**Interfascicular matrix versus fascicles in the anterior tibialis tendon of older human donors**

Tendons are built from collagen-rich fascicles held together by a looser interfascicular matrix (IFM), which lets fascicles slide past one another. The anterior tibialis is a positional tendon, unlike the energy-storing Achilles. Thin longitudinal sections of anterior tibialis tendons from donors aged over 70 were laser-microdissected to collect IFM and fascicle regions separately, and their proteins were compared by label-free mass spectrometry. Tendons came from post-mortem donors or from limbs amputated for tumour treatment.

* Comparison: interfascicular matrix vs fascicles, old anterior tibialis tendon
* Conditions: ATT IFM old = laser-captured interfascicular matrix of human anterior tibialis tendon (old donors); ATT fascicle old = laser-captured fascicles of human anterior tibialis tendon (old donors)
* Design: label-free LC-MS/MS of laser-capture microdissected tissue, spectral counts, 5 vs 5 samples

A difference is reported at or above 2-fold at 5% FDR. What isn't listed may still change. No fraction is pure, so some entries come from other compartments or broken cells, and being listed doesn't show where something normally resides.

Of 243 proteins tested, 5 were higher and none lower in “ATT IFM old” than in “ATT fascicle old”.

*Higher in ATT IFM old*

| Gene | Protein name | Fold | Same direction in |
| --- | --- | --- | --- |
| LMNA | Prelamin-A/C | 20× | 5/5 |
| VIM | Vimentin | 11× | 5/5 |
| ANXA2 | Annexin A2 | 3× | 5/5 |

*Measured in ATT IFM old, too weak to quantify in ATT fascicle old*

| Gene | Protein | Replicates detected |
| --- | --- | --- |
| HSPG2 | Basement membrane-specific heparan sulfate proteoglycan core protein | 5/5 |
| FLNA | Filamin-A | 5/5 |

The proteins higher in the IFM are mostly cell-associated, namely the nuclear lamina protein lamin A/C, the intermediate filament vimentin, annexin A2 and filamin A, which fits the IFM being more cellular than the fascicles. Perlecan (HSPG2), a basement-membrane proteoglycan, was detected only in the IFM and likely reflects the blood vessels and nerves that run in this region. Few proteins passed the threshold, so the list is short.